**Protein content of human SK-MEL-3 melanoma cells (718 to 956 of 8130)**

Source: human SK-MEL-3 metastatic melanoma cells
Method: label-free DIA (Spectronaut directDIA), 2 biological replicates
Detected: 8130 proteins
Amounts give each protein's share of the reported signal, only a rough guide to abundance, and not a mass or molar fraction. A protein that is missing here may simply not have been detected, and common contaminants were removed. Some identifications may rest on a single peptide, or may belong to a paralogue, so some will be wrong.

MCM3: 0.029%; NDUFA8: 0.029%; MTDH: 0.029%; PAFAH1B2: 0.029%; DARS1: 0.029%; KPNA2: 0.029%; RAB10: 0.029%; RAB2A: 0.029%; SRI: 0.029%; RPS27L: 0.029%; HARS1: 0.029%.
NDUFB4: 0.029%; TSFM: 0.029%; CYC1: 0.029%; DYNC1LI2: 0.029%; RTCB: 0.029%; ATP6V1H: 0.029%; ALYREF: 0.029%; PCYT2: 0.028%; TRA2B: 0.028%; EIF3G: 0.028%; ACADVL: 0.028%.
RALB: 0.028%; OCIAD1: 0.028%; EIF2S3: 0.028%; MLANA: 0.028%; P4HA1: 0.028%; ANXA5: 0.028%; IPO5: 0.028%; KHDRBS1: 0.028%; RAB5A: 0.028%; TFG: 0.028%; COX17: 0.028%.
ERH: 0.028%; UBE2L6: 0.028%; FEN1: 0.028%; ARPC5: 0.028%; ATP5PD: 0.028%; BUB3: 0.028%; COLGALT1: 0.028%; PML: 0.028%; COX6C: 0.028%; PAICS: 0.028%; DPYSL5: 0.028%.
ATP5PO: 0.028%; PSMA2: 0.028%; LRRC47: 0.028%; SNRNP70: 0.027%; ACOT9: 0.027%; PSMC1: 0.027%; PSMF1: 0.027%; PSMB3: 0.027%; NIT2: 0.027%; LAMTOR1: 0.027%; EIF3C: 0.027%.
AKAP6: 0.027%; PMPCB: 0.027%; FAF2: 0.027%; CIAPIN1: 0.027%; HNRNPA0: 0.027%; PSMC5: 0.027%; NARS1: 0.027%; IFI16: 0.027%; PSMD14: 0.027%; VPS35: 0.027%; BCL2L13: 0.027%.
HSP90AB4P: 0.027%; GPX1: 0.027%; HMGA1: 0.027%; STT3B: 0.027%; SARS1: 0.027%; ERO1A: 0.027%; FUS: 0.027%; HNRNPL: 0.027%; COPE: 0.027%; TMED9: 0.027%; PSME2: 0.027%.
ATP5ME: 0.027%; API5: 0.026%; PSMB7: 0.026%; PSMB4: 0.026%; ATP5F1D: 0.026%; SCARB1: 0.026%; GALK1: 0.026%; VAMP3: 0.026%; RCC2: 0.026%; PON2: 0.026%; EIF3H: 0.026%.
GMPS: 0.026%; UBA2: 0.026%; DTYMK: 0.026%; ENOPH1: 0.026%; COPG1: 0.026%; GNAI2: 0.026%; PYCR1: 0.026%; MCM7: 0.026%; NCSTN: 0.026%; DNASE2: 0.026%; ATAD3B: 0.026%.
SH2D4A: 0.026%; GNB1: 0.026%; RAB43: 0.026%; OAS2: 0.026%; PSMD11: 0.026%; AKR7A2: 0.026%; PSMA5: 0.026%; HEBP1: 0.026%; DYNC1I2: 0.025%; EIF3A: 0.025%; DDX6: 0.025%.
SEC61B: 0.025%; SF3B3: 0.025%; NDUFA9: 0.025%; CYB5B: 0.025%; SNRNP200: 0.025%; FXR2: 0.025%; RCC1: 0.025%; AHSA1: 0.025%; NPLOC4: 0.025%; VAPA: 0.025%; SAMM50: 0.025%.
BZW2: 0.025%; ATP6V1C1: 0.025%; IARS1: 0.025%; GLB1: 0.025%; UGGT1: 0.025%; PRKCD: 0.025%; FARSA: 0.025%; ITPA: 0.025%; GRN: 0.025%; SF3B1: 0.025%; GART: 0.025%.
APEH: 0.025%; PEA15: 0.025%; SNX5: 0.025%; ATP6V1F: 0.024%; NSDHL: 0.024%; NANS: 0.024%; TOLLIP: 0.024%; IDH3G: 0.024%; PDCD6: 0.024%; DDX27: 0.024%; RAB11FIP1: 0.024%.
ESD: 0.024%; CLINT1: 0.024%; IVD: 0.024%; LRCH2: 0.024%; QARS1: 0.024%; RNMT: 0.024%; RBM39: 0.024%; CDK5: 0.024%; GALE: 0.024%; STRAP: 0.024%; NSUN2: 0.024%.
NUTF2: 0.024%; PHPT1: 0.024%; HADH: 0.024%; EIF2AK2: 0.024%; LARS1: 0.024%; GORASP2: 0.024%; TOMM20: 0.024%; PSMC2: 0.024%; PSME3: 0.024%; RBM14: 0.024%; DNAJB11: 0.024%.
TMA7: 0.024%; PPP1CB: 0.024%; ABHD11: 0.024%; CSNK2A1: 0.024%; B2M: 0.024%; SDHB: 0.024%; ANXA4: 0.024%; H2AZ1/H2AZ2: 0.024%; NUDT21: 0.023%; TMEM33: 0.023%; PEPD: 0.023%.
AK3: 0.023%; CNN3: 0.023%; HTATIP2: 0.023%; FIS1: 0.023%; PRMT1: 0.023%; CTPS1: 0.023%; AK5: 0.023%; COPZ1: 0.023%; ISG20L2: 0.023%; DNAJA2: 0.023%; TMPO: 0.023%.
TMED10: 0.023%; NDUFB11: 0.023%; ALDH9A1: 0.023%; CLCN7: 0.023%; RANGAP1: 0.023%; COASY: 0.023%; PGAM5: 0.023%; NOP56: 0.023%; SUCLA2: 0.023%; GTF2I: 0.023%; PSAT1: 0.023%.
LSM8: 0.023%; FDPS: 0.023%; RHOC: 0.023%; GNAS: 0.023%; AP2M1: 0.023%; SEC31A: 0.023%; LMNB1: 0.023%; EIF3I: 0.023%; RPS15: 0.023%; PMPCA: 0.023%; PLSCR1: 0.023%.
PYCR2: 0.023%; WDFY1: 0.023%; CPNE1: 0.022%; ARPC2: 0.022%; RNF114: 0.022%; DTD1: 0.022%; HDGF: 0.022%; QDPR: 0.022%; ACTR2: 0.022%; ATP5PB: 0.022%; RAB6B: 0.022%.
CHCHD2: 0.022%; AIMP1: 0.022%; RBX1: 0.022%; RPS23: 0.022%; HLA-C: 0.022%; PLP2: 0.022%; PFDN2: 0.022%; ME2: 0.022%; UFM1: 0.022%; XPO1: 0.022%; UQCRH: 0.022%.
RBMX: 0.022%; TRMT112: 0.022%; SRRT: 0.022%; NDUFS8: 0.022%; OLA1: 0.022%; TNPO1: 0.022%; NDUFS1: 0.022%; SPCS3: 0.022%.